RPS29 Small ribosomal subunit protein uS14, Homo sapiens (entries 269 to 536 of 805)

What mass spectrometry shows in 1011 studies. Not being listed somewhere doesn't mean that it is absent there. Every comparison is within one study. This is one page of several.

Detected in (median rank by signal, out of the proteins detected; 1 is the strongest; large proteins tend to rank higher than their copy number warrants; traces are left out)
* LS180 cells  no. 1500 of 11000 (1 study)
* U2OS cells  no. 1000 of 5000 (11 studies, middle half 540 to 2200)
* H4 neuroglioma cells  no. 870 of 3500 (1 study)
* JSQ-3 cells  no. 850 of 3300 (1 study)
* NT2-D1 cells  no. 1000 of 4800 (1 study)
* K562 cells  no. 1200 of 6000 (18 studies, middle half 610 to 2500)
* RD cells  no. 1300 of 7700 (2 studies, 520 to 2100)
* SET-2 cells  no. 1200 of 5900 (1 study)
* SIG-M5 cells  no. 1100 of 5800 (1 study)
* AGS cells  no. 1100 of 5300 (3 studies, 660 to 2000)
* prostate cancer cells  no. 1300 of 7100 (3 studies, 670 to 1600)
* KGN cells  no. 960 of 4100 (3 studies, 290 to 1300)
* nasal epithelium ALI culture (Homo sapiens with Severe acute respiratory syndrome coronavirus 2)  no. 990 of 4300 (1 study)
* MCF10A cells  no. 1000 of 4500 (10 studies, middle half 480 to 1600)
* OECM-1 cells  no. 1200 of 6700 (1 study)
* pancreatic cancer cells  no. 1200 of 6300 (1 study)
* KMS-34 cells  no. 1000 of 4700 (1 study)
* HCT116 cells  no. 1100 of 5300 (28 studies, middle half 740 to 1800)
* hTERT RPE-1 cells  no. 1200 of 6100 (2 studies, 200 to 2200)
* cultured adipocytes  no. 1200 of 6000 (1 study)
* peripheral blood leukemia cells  no. 1200 of 5600 (3 studies, 1000 to 1200)
* LX-2 cells  no. 1300 of 7300 (2 studies, 880 to 1800)
* MDA-MB-231 cells  no. 1100 of 4600 (30 studies, middle half 610 to 1500)
* Hs 766T cells  no. 760 of 2400 (2 studies, 710 to 820)
* ventricular zone  no. 800 of 2600 (1 study)
* H460 cells  no. 1100 of 4800 (2 studies, 980 to 1200)
* THP-1 macrophages  no. 990 of 3900 (8 studies, middle half 350 to 1100)
* EBC-1 cells  no. 1100 of 5000 (2 studies, 890 to 1300)
* SiHa cells (Homo sapiens with Human papillomavirus type 16)  no. 990 of 3900 (1 study)
* monocyte-derived mature dendritic cells (Homo sapiens with Human alphaherpesvirus 1)  no. 980 of 3900 (1 study)
* bone marrow mesenchymal progenitor cells  no. 930 of 3500 (1 study)
* IMR-90 cells  no. 1400 of 7500 (1 study)
* H1299 cells  no. 1400 of 7300 (3 studies, 990 to 4400)
* gingival fibroblasts (Homo sapiens with Human alphaherpesvirus 1)  no. 1200 of 5200 (1 study)
* HCC38 cells  no. 500 of 960 (1 study)
* nasal epithelium ALI culture  no. 1100 of 4300 (1 study)
* iPSC-derived myoblasts  no. 1200 of 5700 (1 study)
* induced neurons  no. 1200 of 5400 (4 studies, 1100 to 2200)
* NCI-H1650 cells  no. 940 of 3300 (1 study)
* AC16 cells  no. 1300 of 6500 (2 studies, 870 to 1700)
* CaOV3 cells  no. 1200 of 5000 (1 study)
* C-33 A cells  no. 600 of 1400 (1 study)
* SUP-T1 cells  no. 910 of 3100 (1 study)
* SW620 cells  no. 1200 of 5000 (6 studies, 860 to 3600)
* SW48 cells  no. 960 of 3400 (1 study)
* HUVEC  no. 1300 of 6300 (6 studies, 470 to 3500)
* CD34+ bone marrow cells  no. 1100 of 4100 (1 study)
* NT2 cells  no. 1300 of 6100 (2 studies, 910 to 1700)
* bladder cancer cell lines  no. 1200 of 4900 (1 study)
* cytotrophoblast progenitor cells  no. 900 of 2900 (1 study)
* monocyte-derived macrophages  no. 1100 of 4300 (7 studies, 280 to 2200)
* monocyte-derived dendritic cells  no. 770 of 2100 (1 study)
* cerebral organoids  no. 1200 of 5400 (7 studies, 920 to 4200)
* LNCaP cells  no. 1300 of 6300 (5 studies, 410 to 4100)
* lung microvascular endothelial cells  no. 1200 of 4600 (1 study)
* monocyte-derived mature dendritic cells  no. 1100 of 3900 (1 study)
* myoblasts  no. 880 of 2700 (2 studies, 850 to 910)
* medulloblastoma tumor  no. 1500 of 8300 (1 study)
* A549 cells (Homo sapiens with Influenza A virus)  no. 1400 of 7100 (4 studies, 640 to 3500)
* VCaP cells  no. 1400 of 6300 (2 studies, 920 to 1800)
* SKOV3-IP1 cells  no. 1400 of 6300 (1 study)
* ME-1 cells  no. 1300 of 5800 (1 study)
* HPAC cells  no. 810 of 2200 (2 studies, 800 to 820)
* myoblasts (Homo sapiens with Zika virus)  no. 990 of 3300 (1 study)
* HPB-ALL cells  no. 980 of 3200 (1 study)
* chorionic villus  no. 450 of 680 (1 study)
* NB4 cells  no. 1200 of 4900 (2 studies, 960 to 1500)
* granulosa cells  no. 970 of 3100 (2 studies, 940 to 1000)
* LN-18 cells  no. 830 of 2300 (1 study)
* lung  no. 1300 of 5800 (5 studies, 850 to 3900)
* dermal lymphatic endothelial cells  no. 1200 of 4600 (1 study)
* UM-UC-3 cells  no. 1100 of 4100 (2 studies, 730 to 1500)
* peripheral blood AML blasts  no. 1300 of 5500 (1 study)
* AsPC-1 cells  no. 1000 of 3200 (2 studies, 900 to 1100)
* T24 cells  no. 1300 of 5700 (3 studies, 740 to 3100)
* HEK293T cells (Homo sapiens with Human immunodeficiency virus 2)  no. 510 of 820 (1 study)
* MM6 cells  no. 1400 of 5900 (1 study)
* LOUCY cells  no. 1100 of 3600 (1 study)
* CFPAC-1 cells  no. 830 of 2200 (2 studies, 820 to 840)
* SKM-1 cells  no. 1400 of 6000 (1 study)
* intracellular in epithelial cells (Pseudomonas aeruginosa with Homo sapiens)  no. 1200 of 4200 (1 study)
* SK-MEL-28 cells  no. 1500 of 7000 (2 studies, 520 to 2500)
* peripheral blood leukocytes  no. 1100 of 4100 (1 study)
* primary hepatocytes  no. 1300 of 5400 (2 studies, 1100 to 1600)
* pericytes (Homo sapiens with Severe acute respiratory syndrome coronavirus 2)  no. 1500 of 6500 (1 study)
* trophoblast stem cells  no. 1300 of 5200 (2 studies, 230 to 2400)
* kidney organoids  no. 1100 of 3800 (2 studies, 1100 to 1200)
* AML blasts  no. 1400 of 5800 (2 studies, 1000 to 1700)
* mature monocyte-derived dendritic cells (Homo sapiens with human herpesvirus 2)  no. 1100 of 3800 (1 study)
* OVCAR-8 cells  no. 1500 of 6300 (2 studies, 300 to 2600)
* PANC-1 and stellate cell co-culture  no. 870 of 2200 (1 study)
* cancer cell lines  no. 1600 of 7300 (1 study)
* lentoid bodies  no. 1700 of 8700 (1 study)
* skin fibroblasts  no. 1200 of 4500 (6 studies, 230 to 1600)
* iPSC-derived cardiac cells  no. 1500 of 6800 (1 study)
* ovary  no. 1100 of 3600 (2 studies, 750 to 1500)
* SQ20B cells  no. 1100 of 3200 (1 study)
* tumor pericytes  no. 1400 of 5600 (1 study)
* A549 cells (Homo sapiens with Simian adenovirus Y25 with Severe acute respiratory syndrome coronavirus 2)  no. 1500 of 6400 (1 study)
* sonicate fluid  no. 1000 of 2700 (1 study)
* pancreatic tumor  no. 1700 of 7600 (3 studies, 720 to 3100)
* A431/CCKBR cells  no. 1100 of 3500 (1 study)
* valve interstitial cells  no. 1700 of 7600 (1 study)
* memory T cells  no. 1400 of 5500 (1 study)
* KG-1a cells  no. 1500 of 6000 (1 study)
* glioblastoma stem cells  no. 1000 of 2900 (2 studies, 450 to 1600)
* T-REx-293 cells  no. 1600 of 7100 (2 studies, 1100 to 2200)
* ovarian tumor  no. 1700 of 7300 (3 studies, 960 to 2000)
* iPSC-derived cardiomyocytes  no. 1600 of 6500 (3 studies, 1200 to 3300)
* KM12C cells  no. 1600 of 6800 (1 study)
* BT-549 cells  no. 1500 of 5900 (4 studies, 460 to 2200)
* midbrain organoids  no. 1600 of 6300 (1 study)
* T47D cells  no. 1400 of 4800 (5 studies, 510 to 2600)
* LN-229 cells  no. 1100 of 2900 (1 study)
* A549 cells  no. 1600 of 6300 (24 studies, middle half 640 to 2300)
* aortic smooth muscle cells  no. 1400 of 5300 (1 study)
* prostate  no. 1400 of 4700 (2 studies, 1200 to 1600)
* A-498 cells  no. 1500 of 5300 (2 studies, 760 to 2200)
* sensorimotor cortex  no. 1100 of 3200 (1 study)
* esophageal epithelium  no. 1000 of 2500 (1 study)
* N/TERT keratinocytes  no. 1400 of 4700 (1 study)
* cortical plate  no. 1000 of 2600 (1 study)
* Capan-2 cells  no. 1000 of 2400 (3 studies, 780 to 1100)
* subcutaneous adipose tissue  no. 1300 of 3900 (2 studies, 1200 to 1400)
* gastric tumor tissue immune cells  no. 830 of 1600 (1 study)
* middle temporal gyrus  no. 1200 of 3200 (1 study)
* H441 cells  no. 1800 of 7600 (3 studies, 340 to 1900)
* C-28/I2 cells  no. 1300 of 3800 (1 study)
* exocrine pancreas parenchyma  no. 1600 of 5900 (1 study)
* H1975 cells  no. 1100 of 3000 (1 study)
* cultured cancer cells  no. 1900 of 8300 (1 study)
* BeWo b30 cells  no. 1300 of 4000 (1 study)
* WM-266-4 cells  no. 1000 of 2500 (1 study)
* BPH1 cells  no. 830 of 1600 (1 study)
* pancreatic neuroendocrine neoplasm  no. 1800 of 7000 (1 study)
* metastatic pancreatic ductal adenocarcinoma tumor  no. 1800 of 7000 (1 study)
* 1321N1 cells  no. 2200 of 11000 (1 study)
* pluripotent stem cell-derived neurons  no. 1400 of 4100 (1 study)
* air-liquid interface bronchial epithelial cultures (Homo sapiens with Rhinovirus C)  no. 940 of 1900 (1 study)
* osteoblasts  no. 1800 of 7100 (1 study)
* interventricular septum  no. 1600 of 5400 (1 study)
* liver sinusoidal endothelial cells  no. 1800 of 6800 (1 study)
* Tig120 fibroblasts  no. 1300 of 3500 (1 study)
* KM12SM cells  no. 1800 of 6700 (1 study)
* perirhinal cortex  no. 1500 of 4900 (1 study)
* LNCaP-abl cells  no. 960 of 1900 (1 study)
* iPSC-derived microglia  no. 1200 of 3100 (3 studies, 660 to 1700)
* umbilical cord blood  no. 1000 of 2200 (1 study)
* iPSC-derived neural stem cells  no. 860 of 1500 (1 study)
* B cells  no. 1600 of 4900 (2 studies, 41 to 3100)
* esophagus  no. 1500 of 4600 (4 studies, 220 to 4000)
* thyroid  no. 970 of 1900 (1 study)
* kidney  no. 1200 of 3000 (3 studies, 1000 to 1600)
* cardiac microtissue  no. 1300 of 3300 (1 study)
* anterior lens capsule  no. 1700 of 5500 (1 study)
* DU145 cells  no. 1800 of 6200 (2 studies, 1200 to 2300)
* colorectal tumor  no. 1400 of 3600 (4 studies, 920 to 1800)
* amnion  no. 1000 of 2100 (1 study)
* synovial fibroblasts  no. 1700 of 6000 (1 study)
* tear fluid  no. 1200 of 3000 (3 studies, 690 to 1300)
* liver  no. 1600 of 4900 (13 studies, middle half 1000 to 1800)
* HepaRG cells  no. 1100 of 2200 (3 studies, 340 to 1100)
* pericytes (Homo sapiens with Human immunodeficiency virus 1 with Severe acute respiratory syndrome coronavirus 2)  no. 1800 of 6500 (1 study)
* RPMI-8226 cells  no. 1600 of 4900 (3 studies, 520 to 5200)
* lymph node  no. 1000 of 2000 (1 study)
* iPSC-derived neurons  no. 1900 of 6800 (4 studies, 1000 to 4100)
* MKL-1 cells (Homo sapiens with Merkel cell polyomavirus)  no. 1400 of 3900 (1 study)
* GAMG cells  no. 1900 of 7000 (2 studies, 1700 to 2200)
* bone marrow mesenchymal stem cells  no. 1700 of 5500 (2 studies, 1100 to 2300)
* testis  no. 1000 of 2000 (1 study)
* heart  no. 1500 of 4300 (2 studies, 980 to 2100)
* acute myeloid leukemia cells  no. 1500 of 4300 (1 study)
* gastric tumor stroma  no. 930 of 1500 (1 study)
* medulloblastoma  no. 2100 of 7700 (2 studies, 1500 to 2700)
* circulating osteoprogenitor cells  no. 1300 of 2900 (1 study)
* KBM-7 cells  no. 2100 of 7500 (1 study)
* CA1 region of hippocampus  no. 1800 of 5300 (1 study)
* jejunal enteroids  no. 2000 of 6700 (1 study)
* colon organoids  no. 2100 of 7500 (1 study)
* iPS cells  no. 1400 of 3400 (5 studies, 500 to 1700)
* carotid atherosclerotic plaque  no. 1600 of 4400 (1 study)
* pheochromocytoma cells  no. 1500 of 3600 (1 study)
* bone marrow leukemic blasts  no. 1200 of 2200 (1 study)
* high-grade glioma  no. 1700 of 4600 (1 study)
* left ventricle  no. 1800 of 5300 (4 studies, 540 to 2600)
* UMRC-2 cells  no. 1200 of 2400 (1 study)
* hepatic progenitor cells  no. 1500 of 3400 (1 study)
* EA.hy926 cells  no. 2300 of 7900 (2 studies, 1500 to 3100)
* SaOS-2 cells  no. 2100 of 7000 (1 study)
* colon mucosa  no. 1500 of 3600 (2 studies, 1400 to 1700)
* teratoma  no. 1500 of 3400 (1 study)
* iPSC-derived neural stem cells (Homo sapiens with Zika virus)  no. 1000 of 1500 (1 study)
* kidney cortex  no. 1800 of 4600 (2 studies, 1600 to 2000)
* hepatocytes  no. 1700 of 4100 (7 studies, 990 to 2300)
* HepAD38 cells  no. 1800 of 4400 (1 study)
* visceral adipose tissue  no. 1300 of 2300 (1 study)
* neuroblastoma cells  no. 1700 of 3800 (1 study)
* skeletal muscle  no. 1400 of 2700 (4 studies, 980 to 2600)
* pericytes  no. 2200 of 6500 (1 study)
* MRC-5 cells  no. 1900 of 4700 (2 studies, 590 to 3100)
* lymphoblastoid cells  no. 1400 of 2700 (1 study)
* HGEK-16 gingival keratinocytes (Homo sapiens with Aggregatibacter aphrophilus)  no. 1600 of 3300 (1 study)
* HBEC3-KT cells  no. 1900 of 4600 (1 study)
* HGEK-16 gingival keratinocytes (Homo sapiens with Aggregatibacter aphrophilus with Aggregatibacter actinomycetemcomitans)  no. 1600 of 3300 (1 study)
* BxPC-3 cells  no. 1600 of 3300 (3 studies, 820 to 1600)
* HFF-1 cells (Homo sapiens with Human betaherpesvirus 5)  no. 2000 of 5100 (1 study)
* hepatic stellate cells  no. 2300 of 6400 (1 study)
* KYSE-270 cells  no. 2600 of 8300 (1 study)
* osteosarcoma cells  no. 2400 of 7100 (1 study)
* HGEK-16 gingival keratinocytes  no. 1600 of 3100 (1 study)
* Hs 578T cells  no. 2200 of 5500 (1 study)
* CD4+CCR6+ T cells  no. 2100 of 5000 (1 study)
* myotubes  no. 1400 of 2300 (2 studies, 1100 to 1700)
* OMM2.3 cells  no. 1700 of 3300 (1 study)
* myocardium  no. 1600 of 2800 (1 study)
* giant cell tumor of bone cells  no. 2500 of 7000 (1 study)
* MDA-MB-468 cells  no. 2100 of 4800 (4 studies, 850 to 3600)
* Caco-2 cells (Homo sapiens with Severe acute respiratory syndrome coronavirus 2)  no. 2100 of 5100 (4 studies, 1100 to 2500)
* colon  no. 2000 of 4400 (5 studies, 540 to 3000)
* bone marrow plasma cells  no. 2100 of 4900 (2 studies, 520 to 3700)
* HCCLM3 cells  no. 2300 of 5800 (1 study)
* spleen  no. 1700 of 3200 (1 study)
* frontal cortex  no. 2200 of 5500 (2 studies, 1700 to 2800)
* WaGa cells (Homo sapiens with Merkel cell polyomavirus)  no. 2000 of 4200 (1 study)
* colorectal adenoma  no. 2400 of 6300 (2 studies, 1900 to 3000)
* CHME3 cells  no. 1900 of 3800 (1 study)
* HGEK-16 gingival keratinocytes (Homo sapiens with Aggregatibacter actinomycetemcomitans)  no. 1800 of 3300 (1 study)
* SU.86.86 cells  no. 2700 of 7900 (1 study)
* RCC4 cells  no. 2500 of 6300 (1 study)
* liver spheroids  no. 2400 of 5900 (1 study)
* cortical neurons  no. 1400 of 2200 (1 study)
* frontal lobe  no. 1700 of 3000 (1 study)
* hippocampus  no. 2200 of 4700 (2 studies, 1800 to 2500)
* jejunal mucosa  no. 2500 of 6400 (1 study)
* Calu-3 cells (Homo sapiens with Severe acute respiratory syndrome coronavirus 2)  no. 2700 of 7400 (3 studies, 180 to 3900)
* hepatocyte-like cells  no. 1800 of 3300 (1 study)
* retina  no. 1500 of 2100 (1 study)
* A375R cells  no. 2400 of 5600 (1 study)
* A673 cells  no. 2500 of 5900 (2 studies, 2300 to 2600)
* BT-474 cells  no. 2500 of 6100 (3 studies, 1300 to 2700)
* mature monocyte-derived dendritic cells (Homo sapiens with human herpesvirus 1)  no. 2000 of 3800 (1 study)
* tumor  no. 2600 of 6200 (1 study)
* Ewing sarcoma cells  no. 2800 of 7300 (1 study)
* breast  no. 1900 of 3500 (2 studies, 320 to 3500)
* 293T cells  no. 2400 of 5400 (2 studies, 1600 to 3300)
* entorhinal cortex  no. 2300 of 4800 (1 study)
* Huh7 cells (Homo sapiens with MERS coronavirus)  no. 2700 of 6900 (1 study)
* EOL-1 cells  no. 2500 of 5900 (1 study)
* mature monocyte-derived dendritic cells  no. 2000 of 3800 (1 study)
* A549 cells (Homo sapiens with Severe acute respiratory syndrome coronavirus 2)  no. 2200 of 4500 (3 studies, 79 to 2500)
* NCI-H660 cells  no. 3300 of 9500 (1 study)
* liver metastasis  no. 2800 of 7000 (1 study)
* HaCaT cells (Homo sapiens with Human alphaherpesvirus 1)  no. 2500 of 5800 (1 study)
* naive pluripotent stem cells  no. 2200 of 4300 (1 study)
* blood neutrophils  no. 2200 of 4300 (4 studies, 1800 to 2700)
* embryoid bodies  no. 2900 of 7200 (1 study)
* A549 cells (Homo sapiens with Human adenovirus C serotype 5)  no. 2600 of 5600 (1 study)
* urothelial cells  no. 3000 of 7500 (1 study)
* urothelial cells (Homo sapiens with BK polyomavirus)  no. 3000 of 7500 (1 study)
* RD cells (Homo sapiens with Enterovirus A71)  no. 1800 of 2600 (1 study)
* renal proximal tubular epithelial cells (Homo sapiens with BK polyomavirus)  no. 3000 of 7500 (1 study)
* 3D bone model  no. 2000 of 3300 (1 study)
* HFFF-TERT fibroblasts (Homo sapiens with human cytomegalovirus)  no. 3000 of 7300 (1 study)
* GP2d cells  no. 2800 of 6200 (1 study)
* MOLT-4 cells  no. 2500 of 5000 (1 study)
* craniopharyngioma  no. 2100 of 3600 (1 study)
* renal proximal tubular epithelial cells  no. 3100 of 7500 (1 study)
* coronary artery smooth muscle cells  no. 2100 of 3400 (1 study)